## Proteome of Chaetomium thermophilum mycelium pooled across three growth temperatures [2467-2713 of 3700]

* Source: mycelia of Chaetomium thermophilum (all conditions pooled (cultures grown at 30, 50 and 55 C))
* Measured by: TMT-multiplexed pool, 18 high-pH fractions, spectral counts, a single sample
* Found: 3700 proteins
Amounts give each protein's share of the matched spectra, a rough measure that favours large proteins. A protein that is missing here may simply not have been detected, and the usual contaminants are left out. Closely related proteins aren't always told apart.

| rank | symbol | name | amount (ppm) |
| --- | --- | --- | --- |
| 2467 | CTHT_0046210 | mRNA stability protein | 100 |
| 2468 | CTHT_0041390 | Zn(2)-C6 fungal-type domain-containing protein | 100 |
| 2469 | CTHT_0002170 | PSP1 C-terminal domain-containing protein | 100 |
| 2470 | CTHT_0027300 | Putative fork head protein | 100 |
| 2471 | CTHT_0024370 | Pre-mRNA-splicing factor 18 | 100 |
| 2472 | CTHT_0016900 | U3 small nucleolar RNA-associated protein 22 | 100 |
| 2473 | CTHT_0016650 | Flap endonuclease 1 | 100 |
| 2474 | CTHT_0001170 | III C-methyltransferase-like protein | 100 |
| 2475 | CTHT_0005880 | Uncharacterized protein | 100 |
| 2476 | CTHT_0004660 | WD40 repeat-containing protein | 100 |
| 2477 | CTHT_0013330 | D-arabinitol dehydrogenase-like protein | 100 |
| 2478 | CTHT_m000310 | Cytochrome c oxidase subunit 2 | 100 |
| 2479 | CTHT_0066340 | Transcription initiation factor TFIIE (Alpha subunit)-like protein | 100 |
| 2480 | CTHT_0064560 | Amidohydrolase-related domain-containing protein | 100 |
| 2481 | CTHT_0007620 | Mitochondrial ribosomal protein s19-like protein | 100 |
| 2482 | MED16 | Mediator of RNA polymerase II transcription subunit 16 | 100 |
| 2483 | CTHT_0050330 | Uncharacterized protein | 100 |
| 2484 | CTHT_0050510 | Glc8 protein | 100 |
| 2485 | CTHT_0060680 | Lysophospholipase | 100 |
| 2486 | CTHT_0071000 | cyclin-dependent kinase | 100 |
| 2487 | CTHT_0064910 | Copper homeostasis protein cutC homolog | 100 |
| 2488 | CTHT_0069860 | CHY-type domain-containing protein | 100 |
| 2489 | CTHT_0068380 | DNA primase large subunit | 100 |
| 2490 | CTHT_0071360 | Hmp-phosphate kinase (HMP-P kinase)-like protein | 100 |
| 2491 | CTHT_0062840 | Uncharacterized protein | 100 |
| 2492 | CTHT_0044310 | Phosphoglycerate mutase family-like protein | 100 |
| 2493 | CTHT_0056640 | Putative cohesin complex protein | 100 |
| 2494 | CTHT_0041170 | Putative specific RNA polymerase II transcription factor | 100 |
| 2495 | CTHT_0026470 | Uncharacterized protein | 100 |
| 2496 | CTHT_0025140 | Filamentation protein | 100 |
| 2497 | CTHT_0031380 | lytic cellulose monooxygenase (C4-dehydrogenating) | 100 |
| 2498 | CTHT_0018340 | Nitrate reductase | 100 |
| 2499 | CTHT_0014160 | Uncharacterized protein | 100 |
| 2500 | CTHT_0011070 | Uncharacterized protein | 100 |
| 2501 | CTHT_0057130 | Threonylcarbamoyl-AMP synthase | 100 |
| 2502 | CTHT_0035580 | Exopolyphosphatase-like protein | 100 |
| 2503 | CTHT_0072940 | DUF1640 domain-containing protein | 100 |
| 2504 | CTHT_0057680 | Nab2-like CCCH zinc finger domain-containing protein | 100 |
| 2505 | CTHT_0012120 | BZIP domain-containing protein | 100 |
| 2506 | CTHT_0013710 | A-kinase anchor protein 7-like phosphoesterase domain-containing protein | 100 |
| 2507 | CTHT_0035010 | Uncharacterized protein | 100 |
| 2508 | CTHT_0036500 | Putative aminotransferase class I and II family protein | 100 |
| 2509 | CTHT_0028860 | Single-stranded DNA binding protein 12k chain-like protein | 100 |
| 2510 | CTHT_0037150 | DNA-directed RNA polymerase-like protein | 100 |
| 2511 | CTHT_0001060 | ubiquitinyl hydrolase 1 | 100 |
| 2512 | CTHT_0043990 | Mitochondrial Rho GTPase | 100 |
| 2513 | CTHT_0062470 | Tetratricopeptide SHNi-TPR domain-containing protein | 100 |
| 2514 | CTHT_0034300 | Leucine carboxyl methyltransferase 1 | 100 |
| 2515 | CTHT_0054520 | DNA-directed RNA polymerase subunit beta | 100 |
| 2516 | CTHT_0044660 | BPL/LPL catalytic domain-containing protein | 100 |
| 2517 | CTHT_0006320 | Mitochondrial zinc maintenance protein 1, mitochondrial | 100 |
| 2518 | CTHT_0006950 | Ceramide very long chain fatty acid hydroxylase | 100 |
| 2519 | CTHT_0010690 | Serine hydrolase domain-containing protein | 100 |
| 2520 | CTHT_0012330 | NCT transcriptional regulatory complex subunit B | 100 |
| 2521 | CTHT_0012630 | Major facilitator superfamily (MFS) profile domain-containing protein | 100 |
| 2522 | CTHT_0020300 | laccase | 100 |
| 2523 | CTHT_0009480 | Uncharacterized protein | 100 |
| 2524 | CTHT_0043670 | Delta(24)-sterol reductase | 100 |
| 2525 | CTHT_0008000 | Ribosomal RNA-processing protein 40 | 100 |
| 2526 | CTHT_0066710 | Ubiquitin-like domain-containing protein | 100 |
| 2527 | CTHT_0007730 | AAA+ ATPase domain-containing protein | 100 |
| 2528 | CTHT_0011190 | Zn(2)-C6 fungal-type domain-containing protein | 100 |
| 2529 | CTHT_0012690 | Helicase-like protein | 100 |
| 2530 | CTHT_0019590 | Fatty acid hydroxylase domain-containing protein | 100 |
| 2531 | CTHT_0013010 | Putative GTP-binding protein | 100 |
| 2532 | CTHT_0071740 | Zinc finger domain-containing protein | 100 |
| 2533 | CTHT_0070200 | DUF4484 domain-containing protein | 100 |
| 2534 | CTHT_0070710 | Pseudouridine synthase-like protein | 100 |
| 2535 | CTHT_0035210 | Metallo-beta-lactamase domain-containing protein | 100 |
| 2536 | CTHT_0026180 | DUF155 domain-containing protein | 100 |
| 2537 | CTHT_0066440 | Putative mitochondrial translation system protein | 100 |
| 2538 | CTHT_0017490 | FHA domain-containing protein | 100 |
| 2539 | CTHT_0050780 | C2H2-type domain-containing protein | 100 |
| 2540 | CTHT_0051900 | Putative transcription factor | 100 |
| 2541 | CTHT_0040730 | CBM1 domain-containing protein | 100 |
| 2542 | CTHT_0039140 | Guanine nucleotide-binding protein alpha-3 subunit | 100 |
| 2543 | CTHT_0064850 | 5'-Nucleotidase C-terminal domain-containing protein | 100 |
| 2544 | CTHT_0039050 | Enoyl reductase (ER) domain-containing protein | 100 |
| 2545 | CTHT_0024480 | Mitochondrial import inner membrane translocase subunit tim23 | 100 |
| 2546 | CTHT_0024790 | UPF0045 protein ECM15-like protein | 100 |
| 2547 | CTHT_0060370 | RNA polymerase II subunit A C-terminal domain phosphatase SSU72 | 100 |
| 2548 | CTHT_0059230 | mRNA 3'-end-processing protein | 100 |
| 2549 | CTHT_0065560 | Translation initiation factor | 100 |
| 2550 | CTHT_0061620 | Mannosyl-oligosaccharide glucosidase | 100 |
| 2551 | CTHT_0060740 | Putative glycerol transporter protein | 100 |
| 2552 | CTHT_0052200 | U3 small nucleolar ribonucleoprotein protein IMP3 | 100 |
| 2553 | CTHT_0068100 | carnosine N-methyltransferase | 100 |
| 2554 | CTHT_0037800 | Putative U3 snoRNP protein | 88 |
| 2555 | CTHT_0047240 | Trafficking protein particle complex subunit BET3 | 88 |
| 2556 | CTHT_0037570 | chitinase | 88 |
| 2557 | CTHT_0011500 | t-SNARE coiled-coil homology domain-containing protein | 88 |
| 2558 | CTHT_0070000 | non-specific serine/threonine protein kinase | 88 |
| 2559 | CTHT_0041990 | GTP cyclohydrolase II | 88 |
| 2560 | CTHT_0061160 | PhoD-like phosphatase metallophosphatase domain-containing protein | 88 |
| 2561 | CTHT_0060520 | J domain-containing protein | 88 |
| 2562 | CTHT_0057520 | pH-response regulator protein palC | 88 |
| 2563 | CTHT_0040650 | Xaa-Pro aminopeptidase | 88 |
| 2564 | CTHT_0046510 | D-arabinose 1-dehydrogenase | 88 |
| 2565 | CTHT_0043070 | Uncharacterized protein | 88 |
| 2566 | CTHT_0064270 | Mediator of RNA polymerase II transcription subunit 7 | 88 |
| 2567 | CTHT_0067000 | DNA helicase | 88 |
| 2568 | MED11 | Mediator of RNA polymerase II transcription subunit 11 | 88 |
| 2569 | CTHT_0001630 | J domain-containing protein | 88 |
| 2570 | CTHT_0007190 | Spt20-like SEP domain-containing protein | 88 |
| 2571 | CTHT_0000650 | ATP-dependent RNA helicase | 88 |
| 2572 | CTHT_0003460 | Transcription initiation factor IIF subunit beta | 88 |
| 2573 | CTHT_0015870 | GDP-Man:Man(3)GlcNAc(2)-PP-Dol alpha-1,2-mannosyltransferase | 88 |
| 2574 | CTHT_0034220 | Monopolin complex subunit Csm1/Pcs1 C-terminal domain-containing protein | 88 |
| 2575 | CTHT_0028560 | Vacuolar protein sorting-associated protein 54 | 88 |
| 2576 | CTHT_0062120 | Aromatic amino acid aminotransferase-like protein | 88 |
| 2577 | CTHT_0015130 | holo-[acyl-carrier-protein] synthase | 88 |
| 2578 | CTHT_0061680 | Mitochondrial GTPase mss1-like protein | 88 |
| 2579 | CTHT_0059700 | Putative chitin synthase regulatory factor | 88 |
| 2580 | CTHT_0062760 | Protein kinase domain-containing protein | 88 |
| 2581 | CTHT_0058200 | tRNA-dihydrouridine(47) synthase | 88 |
| 2582 | CTHT_0071090 | Putative mitochondrial oxaloacetate protein | 88 |
| 2583 | CTHT_0048930 | Ubiquitin thioesterase OTU | 88 |
| 2584 | CTHT_0051010 | EKC/KEOPS complex subunit BUD32 | 88 |
| 2585 | CTHT_0004190 | Histone deacetylase-like protein | 88 |
| 2586 | CTHT_0068850 | BAG domain-containing protein | 88 |
| 2587 | CTHT_0023930 | GDP-mannose transporter | 88 |
| 2588 | CTHT_0059130 | Putative bud site selection protein | 88 |
| 2589 | CTHT_0051970 | Large ribosomal subunit protein bL17m | 88 |
| 2590 | CTHT_0064360 | Uncharacterized protein | 88 |
| 2591 | CTHT_0066300 | ribose-phosphate diphosphokinase | 88 |
| 2592 | CTHT_0072890 | DNL-type domain-containing protein | 88 |
| 2593 | CTHT_0020690 | D-lactate dehydrogenase (cytochrome) | 88 |
| 2594 | CTHT_0001280 | Alkaline phosphatase | 88 |
| 2595 | CTHT_0014920 | Zinc-finger domain-containing protein | 88 |
| 2596 | CTHT_0004340 | t-SNARE coiled-coil homology domain-containing protein | 88 |
| 2597 | CTHT_0055310 | Carboxylic ester hydrolase | 88 |
| 2598 | CTHT_0011870 | Cytochrome c oxidase subunit 13, mitochondrial | 88 |
| 2599 | CTHT_0017870 | DUF1748-domain-containing protein | 88 |
| 2600 | CTHT_0073410 | P/Homo B domain-containing protein | 88 |
| 2601 | CTHT_0069740 | AAA+ ATPase domain-containing protein | 88 |
| 2602 | CTHT_0061890 | ABC transporter domain-containing protein | 88 |
| 2603 | CTHT_0060080 | Glutaredoxin-like protein | 88 |
| 2604 | CTHT_0051050 | Calcofluor white hypersensitive protein | 88 |
| 2605 | CTHT_0057720 | Crh-like protein | 88 |
| 2606 | CTHT_0046130 | Uncharacterized protein | 88 |
| 2607 | CTHT_0044590 | DUF7871 domain-containing protein | 88 |
| 2608 | CTHT_0038450 | Acid phosphatase-like protein | 88 |
| 2609 | CTHT_0036390 | Glycosyltransferase family 32 protein | 88 |
| 2610 | CTHT_0039350 | CTLH domain-containing protein | 88 |
| 2611 | CTHT_0009840 | Uncharacterized protein | 88 |
| 2612 | CTHT_0001020 | Uncharacterized protein | 88 |
| 2613 | CTHT_0071340 | C2H2-type domain-containing protein | 88 |
| 2614 | CTHT_0055610 | Uncharacterized protein | 88 |
| 2615 | CTHT_0045280 | Ring finger-like protein | 88 |
| 2616 | CTHT_0027210 | General alpha-glucoside permease | 88 |
| 2617 | CTHT_0033060 | Coupling of ubiquitin conjugation to ER degradation protein 1 | 88 |
| 2618 | CTHT_0028060 | Adenylate kinase isoenzyme 6 homolog | 88 |
| 2619 | CTHT_0055570 | histone deacetylase | 88 |
| 2620 | EFM7 | Protein N-terminal and lysine N-methyltransferase EFM7 | 88 |
| 2621 | CTHT_0024060 | Ubiquitin carboxyl-terminal hydrolase 19 | 88 |
| 2622 | CTHT_0007440 | Early meiotic induction protein 1 | 88 |
| 2623 | CTHT_0042850 | Trafficking protein particle complex subunit 11 domain-containing protein | 88 |
| 2624 | CTHT_0040920 | Putative tRNA (cytidine(32)/guanosine(34)-2'-O)-methyltransferase | 88 |
| 2625 | CTHT_0027680 | NAD(P) transhydrogenase, mitochondrial | 88 |
| 2626 | CTHT_0027070 | MOZ protein represents a chromatin-associated acetyltransferase | 88 |
| 2627 | COQ4 | 4-hydroxy-3-methoxy-5-polyprenylbenzoate decarboxylase | 88 |
| 2628 | CTHT_0004120 | Putative transcription factor involved in RNA polymerase II transcription regulation | 88 |
| 2629 | CTHT_0002500 | Kinetochore protein SPC25 | 88 |
| 2630 | CTHT_0064380 | Uncharacterized protein | 88 |
| 2631 | CTHT_0035330 | Gpi-anchor transamidase-like protein | 88 |
| 2632 | CTHT_0037220 | E3 ubiquitin-protein ligase listerin | 88 |
| 2633 | CTHT_0007660 | Uncharacterized protein | 88 |
| 2634 | CTHT_0009000 | BHLH domain-containing protein | 88 |
| 2635 | CTHT_0011830 | Major facilitator superfamily (MFS) profile domain-containing protein | 88 |
| 2636 | CTHT_0011920 | Pre-mRNA-splicing factor CWC24 | 88 |
| 2637 | CTHT_0015010 | Putative ankyrin repeat protein | 88 |
| 2638 | CTHT_0021860 | Exo-beta-1,3-glucanase-like protein | 88 |
| 2639 | CTHT_0030310 | Thioesterase domain-containing protein | 88 |
| 2640 | CTHT_0030610 | Translation initiation factor eIF-2B alpha subunit-like protein | 88 |
| 2641 | CTHT_0022750 | Protein PBN1 | 88 |
| 2642 | CTHT_0023600 | Proteophosphoglycan 5 | 88 |
| 2643 | CTHT_0029490 | Helicase-like protein | 88 |
| 2644 | CTHT_0044730 | Thioesterase domain-containing protein | 88 |
| 2645 | CTHT_0034530 | Mitochondrial division protein 1 | 88 |
| 2646 | CTHT_0061940 | Putative 1,3-beta-glucan protein | 88 |
| 2647 | CTHT_0003010 | Conserved oligomeric Golgi complex subunit 8 | 88 |
| 2648 | CTHT_0000460 | AB hydrolase-1 domain-containing protein | 88 |
| 2649 | CTHT_0067550 | Sacsin/Nov domain-containing protein | 88 |
| 2650 | CTHT_0063320 | Putative spindle pole body component alp6 protein | 88 |
| 2651 | CTHT_0023390 | Uncharacterized protein | 88 |
| 2652 | CTHT_0030390 | Nuclear rim protein 1 | 88 |
| 2653 | CTHT_0053510 | Short-chain dehydrogenase/reductase 3 | 88 |
| 2654 | CTHT_0054020 | OPA3-like protein | 88 |
| 2655 | CTHT_0025790 | Protein FYV10 | 88 |
| 2656 | CTHT_0005230 | Uncharacterized protein | 88 |
| 2657 | CTHT_0027160 | Poly(A) polymerase | 88 |
| 2658 | CTHT_0007180 | Peroxin 22-like protein | 88 |
| 2659 | CTHT_0002860 | Uncharacterized protein | 88 |
| 2660 | CTHT_0008590 | ER membrane protein complex subunit 7 beta-sandwich domain-containing protein | 88 |
| 2661 | CTHT_0009990 | Acid phosphatase-like protein | 88 |
| 2662 | NAT10 | RNA cytidine acetyltransferase | 88 |
| 2663 | CTHT_0016640 | Acyl-CoA dehydrogenase-like protein | 88 |
| 2664 | AMO1 | Nucleoporin AMO1 | 88 |
| 2665 | CTHT_0032860 | Synaptobrevin homolog YKT6 | 88 |
| 2666 | CTHT_0029210 | MARVEL domain-containing protein | 88 |
| 2667 | CTHT_0046160 | D-aminoacyl-tRNA deacylase | 88 |
| 2668 | CTHT_0040680 | Putative dihydrodipicolinate protein | 88 |
| 2669 | CTHT_0041100 | Uncharacterized protein | 88 |
| 2670 | CTHT_0048480 | UROS (Uroporphyrinogen-III cosynthetase)-like protein | 88 |
| 2671 | CTHT_0050960 | Aldehyde-forming enzyme-like protein | 88 |
| 2672 | CTHT_0004010 | AAA+ ATPase domain-containing protein | 88 |
| 2673 | CTHT_0034050 | GPI ethanolamine phosphate transferase 1 | 88 |
| 2674 | CTHT_0071780 | Uncharacterized protein CTHT_0071780 | 88 |
| 2675 | CTHT_0037920 | Zn(2)-C6 fungal-type domain-containing protein | 88 |
| 2676 | CTHT_0009630 | Golgi SNAP receptor complex member 1 | 88 |
| 2677 | CTHT_0009930 | Protein transport protein SFT2 | 88 |
| 2678 | CTHT_0011280 | BHLH domain-containing protein | 88 |
| 2679 | CTHT_0011700 | Uncharacterized protein | 88 |
| 2680 | CTHT_0011810 | Kinetochore protein Sos7 coiled-coil domain-containing protein | 88 |
| 2681 | CTHT_0014820 | RNA 3'-terminal phosphate cyclase domain-containing protein | 88 |
| 2682 | CTHT_0015210 | Uncharacterized protein | 88 |
| 2683 | CTHT_0030340 | Transmembrane 9 superfamily member | 88 |
| 2684 | CTHT_0031020 | Transcription factor domain-containing protein | 88 |
| 2685 | CTHT_0023050 | prephenate dehydratase | 88 |
| 2686 | CTHT_0025680 | Large ribosomal subunit protein uL10 | 88 |
| 2687 | CTHT_0040020 | Uncharacterized protein | 88 |
| 2688 | CTHT_0073780 | Uncharacterized protein | 88 |
| 2689 | CTHT_0044710 | Amine oxidase | 88 |
| 2690 | CTHT_0048010 | WD repeat-containing protein JIP5 | 88 |
| 2691 | CTHT_0049270 | DNA damage-binding protein CMR1 | 88 |
| 2692 | CTHT_0053730 | Dihydroneopterin aldolase-like protein | 88 |
| 2693 | CTHT_0055630 | PLC-like phosphodiesterase | 88 |
| 2694 | CTHT_0051450 | Uncharacterized protein | 88 |
| 2695 | CTHT_0063250 | DUF431 domain-containing protein | 88 |
| 2696 | CTHT_0059890 | Uncharacterized protein | 88 |
| 2697 | CTHT_0061660 | Mso1 N-terminal domain-containing protein | 88 |
| 2698 | CTHT_0071080 | Uncharacterized protein | 88 |
| 2699 | CTHT_0073570 | Lysyl-tRNA synthetase | 88 |
| 2700 | CTHT_0052380 | Putative sequence-specific DNA binding protein | 88 |
| 2701 | CTHT_0048190 | NADH dehydrogenase [ubiquinone] 1 beta subcomplex subunit 9 | 88 |
| 2702 | CTHT_0064420 | Acetyltransferase-like protein | 88 |
| 2703 | CTHT_0029990 | RING-type E3 ubiquitin transferase | 88 |
| 2704 | CTHT_0041650 | Uncharacterized protein | 88 |
| 2705 | CTHT_0037550 | Dol-P-Glc:Glc(2)Man(9)GlcNAc(2)-PP-Dol alpha-1,2-glucosyltransferase | 88 |
| 2706 | CTHT_0014950 | Peptidyl-prolyl cis-trans isomerase | 88 |
| 2707 | CTHT_0003560 | Transcriptional activator HAP2 | 88 |
| 2708 | CTHT_0007680 | Uncharacterized protein | 88 |
| 2709 | CTHT_0010880 | ABC transporter domain-containing protein | 88 |
| 2710 | CTHT_0008260 | Putative calcium-dependent phospholipid binding protein | 88 |
| 2711 | CTHT_0010770 | Acetyl-CoA synthetase-like protein | 88 |
| 2712 | CTHT_0050870 | Uncharacterized protein | 88 |
| 2713 | CTHT_0057820 | RING-type E3 ubiquitin transferase | 88 |